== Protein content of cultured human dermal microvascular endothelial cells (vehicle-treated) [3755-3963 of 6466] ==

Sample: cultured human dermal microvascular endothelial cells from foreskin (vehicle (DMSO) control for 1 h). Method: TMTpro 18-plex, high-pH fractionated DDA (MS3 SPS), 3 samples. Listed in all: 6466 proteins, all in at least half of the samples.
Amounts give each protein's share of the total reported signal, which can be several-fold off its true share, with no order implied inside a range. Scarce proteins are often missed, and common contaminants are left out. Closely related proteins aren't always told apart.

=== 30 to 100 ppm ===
gene name	accession	protein name
ABI1	Q8IZP0	Abl interactor 1
ABI3	Q9P2A4	ABI gene family member 3
ACADSB	P45954	Short/branched chain specific acyl-CoA dehydrogenase, mitochondrial
ACSS1	Q9NUB1	Acetyl-coenzyme A synthetase 2-like, mitochondrial
ADGRL4	Q9HBW9	Adhesion G protein-coupled receptor L4
ADK	P55263	Adenosine kinase
ADPGK	Q9BRR6	ADP-dependent glucokinase
ALG1	Q9BT22	Chitobiosyldiphosphodolichol beta-mannosyltransferase
APOL3	O95236	Apolipoprotein L3
APPL1	Q9UKG1	DCC-interacting protein 13-alpha
ARHGAP10	A1A4S6	Rho GTPase-activating protein 10
ARHGEF18	Q6ZSZ5	Rho guanine nucleotide exchange factor 18
ATG2B	Q96BY7	Autophagy-related protein 2 homolog B
ATP5F1E	P56381	ATP synthase F(1) complex subunit epsilon, mitochondrial
ATP5MF	P56134	ATP synthase F(0) complex subunit f, mitochondrial
ATP5MJ	P56378	ATP synthase F(0) complex subunit j, mitochondrial
ATP7A	Q04656	Copper-transporting ATPase 1
ATPAF2	Q8N5M1	ATP synthase mitochondrial F1 complex assembly factor 2
BCL2L12	Q9HB09	Bcl-2-like protein 12
BDH2	Q9BUT1	Dehydrogenase/reductase SDR family member 6
BNIP3	Q12983	BCL2/adenovirus E1B 19 kDa protein-interacting protein 3
C12orf57	Q99622	Protein C10
C1GALT1C1	Q96EU7	C1GALT1-specific chaperone 1
CASP1	P29466	Caspase-1
CASP4	P49662	Caspase-4
CBR3	O75828	Carbonyl reductase [NADPH] 3
CCDC134	Q9H6E4	Coiled-coil domain-containing protein 134
CDC26	Q8NHZ8	Anaphase-promoting complex subunit CDC26
CETN2	P41208	Centrin-2
CHAC2	Q8WUX2	Glutathione-specific gamma-glutamylcyclotransferase 2
CIAO2B	Q9Y3D0	Cytosolic iron-sulfur assembly component 2B
CMTR1	Q8N1G2	Cap-specific mRNA (nucleoside-2'-O-)-methyltransferase 1
CNOT10	Q9H9A5	CCR4-NOT transcription complex subunit 10
CNOT3	O75175	CCR4-NOT transcription complex subunit 3
CORO1A	P31146	Coronin-1A
COX15	Q7KZN9	Heme A synthase COX15
COX7A2	P14406	Cytochrome c oxidase subunit 7A2, mitochondrial
CRELD1	Q96HD1	Protein disulfide isomerase CRELD1
CSTF2	P33240	Cleavage stimulation factor subunit 2
CTSH	P09668	Pro-cathepsin H
CUSTOS	Q96C57	Protein CUSTOS
CYBC1	Q9BQA9	Cytochrome b-245 chaperone 1
DDX19B	Q9UMR2	ATP-dependent RNA helicase DDX19B
DHRS1	Q96LJ7	Dehydrogenase/reductase SDR family member 1
DIAPH3	Q9NSV4	Protein diaphanous homolog 3
DIPK2A	Q8NDZ4	Divergent protein kinase domain 2A
DLGAP4	Q9Y2H0	Disks large-associated protein 4
DNTTIP1	Q9H147	Deoxynucleotidyltransferase terminal-interacting protein 1
DPP8	Q6V1X1	Dipeptidyl peptidase 8
DUSP6	Q16828	Dual specificity protein phosphatase 6
EMG1	Q92979	Ribosomal RNA small subunit methyltransferase NEP1
EVI5	O60447	Ecotropic viral integration site 5 protein homolog
FBLN1	P23142	Fibulin-1
FLCN	Q8NFG4	Folliculin
FN3K	Q9H479	Fructosamine-3-kinase
FNTB	P49356	Protein farnesyltransferase subunit beta
FOXO1	Q12778	Forkhead box protein O1
GIMAP1	Q8WWP7	GTPase IMAP family member 1
GIPC2	Q8TF65	PDZ domain-containing protein GIPC2
GLTP	Q9NZD2	Glycolipid transfer protein
GMPR	P36959	GMP reductase 1
GNAQ	P50148	Guanine nucleotide-binding protein G(q) subunit alpha
GNL3L	Q9NVN8	Guanine nucleotide-binding protein-like 3-like protein
GNPDA2	Q8TDQ7	Glucosamine-6-phosphate deaminase 2
GPN1	Q9HCN4	GPN-loop GTPase 1
GTF2A1	P52655	Transcription initiation factor IIA subunit 1
GTF2A2	P52657	Transcription initiation factor IIA subunit 2
HAPLN3	Q96S86	Hyaluronan and proteoglycan link protein 3
HAUS1	Q96CS2	HAUS augmin-like complex subunit 1
HLA-B	P01889	HLA class I histocompatibility antigen, B alpha chain
HYCC1	Q9BYI3	Hyccin
IDH3G	P51553	Isocitrate dehydrogenase [NAD] subunit gamma, mitochondrial
INTS10	Q9NVR2	Integrator complex subunit 10
INTS8	Q75QN2	Integrator complex subunit 8
IRF3	Q14653	Interferon regulatory factor 3
JMY	Q8N9B5	Junction-mediating and -regulatory protein
KATNB1	Q9BVA0	Katanin p80 WD40 repeat-containing subunit B1
KDM2A	Q9Y2K7	Lysine-specific demethylase 2A
KHDC4	Q7Z7F0	KH homology domain-containing protein 4
KIAA1191	Q96A73	Putative monooxygenase p33MONOX
KIF3A	Q9Y496	Kinesin-like protein KIF3A
KIT	P10721	Mast/stem cell growth factor receptor Kit
LGALS9	O00182	Galectin-9
LMF2	Q9BU23	Lipase maturation factor 2
LRWD1	Q9UFC0	Leucine-rich repeat and WD repeat-containing protein 1
LSM6	P62312	U6 snRNA-associated Sm-like protein LSm6
LYPLAL1	Q5VWZ2	Lysophospholipase-like protein 1
LYRM1	O43325	LYR motif-containing protein 1
MADD	Q8WXG6	MAP kinase-activating death domain protein
MAP4K5	Q9Y4K4	Mitogen-activated protein kinase kinase kinase kinase 5
MAPK7	Q13164	Mitogen-activated protein kinase 7
MCFD2	Q8NI22	Multiple coagulation factor deficiency protein 2
MCUR1	Q96AQ8	Mitochondrial calcium uniporter regulator 1
MED10	Q9BTT4	Mediator of RNA polymerase II transcription subunit 10
MGME1	Q9BQP7	Mitochondrial genome maintenance exonuclease 1
MIB1	Q86YT6	E3 ubiquitin-protein ligase MIB1
MLYCD	O95822	Malonyl-CoA decarboxylase, mitochondrial
MOB2	Q70IA6	MOB kinase activator 2
MORC3	Q14149	MORC family CW-type zinc finger protein 3
MPHOSPH6	Q99547	M-phase phosphoprotein 6
MRPL54	Q6P161	Large ribosomal subunit protein mL54
MTARC2	Q969Z3	Mitochondrial amidoxime reducing component 2
MTSS1	O43312	Protein MTSS 1
MYCT1	Q8N699	Myc target protein 1
NADK2	Q4G0N4	NAD kinase 2, mitochondrial
NAT1	P18440	Arylamine N-acetyltransferase 1
NDRG3	Q9UGV2	Protein NDRG3
NDUFB3	O43676	NADH dehydrogenase [ubiquinone] 1 beta subcomplex subunit 3
NDUFS7	O75251	NADH dehydrogenase [ubiquinone] iron-sulfur protein 7, mitochondrial
NFATC2IP	Q8NCF5	NFATC2-interacting protein
NID2	Q14112	Nidogen-2
NME3	Q13232	Nucleoside diphosphate kinase 3
NOSIP	Q9Y314	Nitric oxide synthase-interacting protein
NT5C2	P49902	Cytosolic purine 5'-nucleotidase
NTN4	Q9HB63	Netrin-4
NUP50	Q9UKX7	Nuclear pore complex protein Nup50
OGFOD1	Q8N543	Prolyl 3-hydroxylase OGFOD1
OSBPL5	Q9H0X9	Oxysterol-binding protein-related protein 5
PAXBP1	Q9Y5B6	PAX3- and PAX7-binding protein 1
PAXX	Q9BUH6	Protein PAXX
PCBD1	P61457	Pterin-4-alpha-carbinolamine dehydratase
PCDHGB5	Q9Y5G0	Protocadherin gamma-B5
PEX5	P50542	Peroxisomal targeting signal 1 receptor
PHAX	Q9H814	Phosphorylated adapter RNA export protein
PHF2	O75151	Lysine-specific demethylase PHF2
PIEZO2	Q9H5I5	Piezo-type mechanosensitive ion channel component 2
PIGG	Q5H8A4	GPI ethanolamine phosphate transferase 2, catalytic subunit
PITHD1	Q9GZP4	PITH domain-containing protein 1
PKD2	Q13563	Polycystin-2
POLR1B	Q9H9Y6	DNA-directed RNA polymerase I subunit RPA2
POLR1C	O15160	DNA-directed RNA polymerases I and III subunit RPAC1
PPP1R13B	Q96KQ4	Apoptosis-stimulating of p53 protein 1
PPP1R14B	Q96C90	Protein phosphatase 1 regulatory subunit 14B
PTBP3	O95758	Polypyrimidine tract-binding protein 3
PUM2	Q8TB72	Pumilio homolog 2
PYCR3	Q53H96	Pyrroline-5-carboxylate reductase 3
QSOX2	Q6ZRP7	Sulfhydryl oxidase 2
RAB4A	P20338	Ras-related protein Rab-4A
RBSN	Q9H1K0	Rabenosyn-5
RCOR1	Q9UKL0	REST corepressor 1
RFT1	Q96AA3	Man(5)GlcNAc(2)-PP-dolichol translocation protein RFT1
RNF14	Q9UBS8	E3 ubiquitin-protein ligase RNF14
RRP8	O43159	Ribosomal RNA-processing protein 8
SAAL1	Q96ER3	Protein SAAL1
SCD5	Q86SK9	Stearoyl-CoA desaturase 5
SCFD2	Q8WU76	Sec1 family domain-containing protein 2
SDHB	P21912	Succinate dehydrogenase [ubiquinone] iron-sulfur subunit, mitochondrial
SEC11A	P67812	Signal peptidase complex catalytic subunit SEC11A
SEC62	Q99442	Translocation protein SEC62
SEPTIN5	Q99719	Septin-5
SERF2	P84101	Small EDRK-rich factor 2
SGK3	Q96BR1	Serine/threonine-protein kinase Sgk3
SLC30A7	Q8NEW0	Zinc transporter 7
SLC35A1	P78382	CMP-sialic acid transporter
SLC35B2	Q8TB61	Adenosine 3'-phospho 5'-phosphosulfate transporter 1
SLC39A7	Q92504	Zinc transporter SLC39A7
SLC44A2	Q8IWA5	Choline transporter-like protein 2
SLCO2A1	Q92959	Solute carrier organic anion transporter family member 2A1
SMAD3	P84022	Mothers against decapentaplegic homolog 3
SMAP	O00193	Small acidic protein
SMARCA1	P28370	SWI/SNF-related matrix-associated actin-dependent regulator of chromatin subfamily A member 1
SMC6	Q96SB8	Structural maintenance of chromosomes protein 6
SNX7	Q9UNH6	Sorting nexin-7
SPCS2	Q15005	Signal peptidase complex subunit 2
SRBD1	Q8N5C6	S1 RNA-binding domain-containing protein 1
SRSF10	O75494	Serine/arginine-rich splicing factor 10
STEEP1	Q9H5V9	STING ER exit protein
STXBP1	P61764	Syntaxin-binding protein 1
SUDS3	Q9H7L9	Sin3 histone deacetylase corepressor complex component SDS3
SURF4	O15260	Surfeit locus protein 4
TACO1	Q9BSH4	Translational activator of cytochrome c oxidase 1
TANC2	Q9HCD6	Protein TANC2
TAP2	Q03519	Antigen peptide transporter 2
TBC1D10A	Q9BXI6	TBC1 domain family member 10A
TBC1D22A	Q8WUA7	TBC1 domain family member 22A
TBC1D8	O95759	TBC1 domain family member 8
TERF2	Q15554	Telomeric repeat-binding factor 2
TFCP2	Q12800	Alpha-globin transcription factor CP2
TIMM21	Q9BVV7	Mitochondrial import inner membrane translocase subunit Tim21
TIMP1	P01033	Metalloproteinase inhibitor 1
TMEM87A	Q8NBN3	Transmembrane protein 87A
TMOD1	P28289	Tropomodulin-1
TOM1L2	Q6ZVM7	TOM1-like protein 2
TOR3A	Q9H497	Torsin-3A
TOX4	O94842	TOX high mobility group box family member 4
TRAF7	Q6Q0C0	E3 ubiquitin-protein ligase TRAF7
TRAPPC1	Q9Y5R8	Trafficking protein particle complex subunit 1
TRIM26	Q12899	Tripartite motif-containing protein 26
TTC19	Q6DKK2	Tetratricopeptide repeat protein 19, mitochondrial
TTC4	O95801	Tetratricopeptide repeat protein 4
TUBGCP4	Q9UGJ1	Gamma-tubulin complex component 4
TYK2	P29597	Non-receptor tyrosine-protein kinase TYK2
UBA7	P41226	Ubiquitin-like modifier-activating enzyme 7
UBE2R2	Q712K3	Ubiquitin-conjugating enzyme E2 R2
UBE2T	Q9NPD8	Ubiquitin-conjugating enzyme E2 T
UBTD1	Q9HAC8	Ubiquitin domain-containing protein 1
UGGT2	Q9NYU1	UDP-glucose:glycoprotein glucosyltransferase 2
UXT	Q9UBK9	Protein UXT
VAV2	P52735	Guanine nucleotide exchange factor VAV2
VPS52	Q8N1B4	Vacuolar protein sorting-associated protein 52 homolog
WDR19	Q8NEZ3	WD repeat-containing protein 19
WDR55	Q9H6Y2	WD repeat-containing protein 55
WDR7	Q9Y4E6	WD repeat-containing protein 7
WDR74	Q6RFH5	WD repeat-containing protein 74
YIPF3	Q9GZM5	Protein YIPF3
ZC3H4	Q9UPT8	Zinc finger CCCH domain-containing protein 4
ZC3HC1	Q86WB0	Zinc finger C3HC-type protein 1
ZGPAT	Q8N5A5	Zinc finger CCCH-type with G patch domain-containing protein
ZNF512	Q96ME7	Zinc finger protein 512